Title: Bowman-Birk type bran trypsin inhibitor (RBBI3.3), Oryza sativa

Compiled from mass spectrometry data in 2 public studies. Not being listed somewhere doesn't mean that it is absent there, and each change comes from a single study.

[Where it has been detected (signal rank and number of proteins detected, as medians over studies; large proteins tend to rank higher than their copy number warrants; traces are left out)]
- seed  no. 620 of 6000 (1 study)
- seedling  no. 2400 of 4200 (1 study)

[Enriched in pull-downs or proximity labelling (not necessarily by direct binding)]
- pull-down from GPX1-overexpressing line vs wild type — pull-downs from native extracts of 2-week-old rice seedlings — 6.4× (n=3)

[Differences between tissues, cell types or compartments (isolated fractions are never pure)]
- seed vs leaf — Oryza sativa — 28× higher (n=3)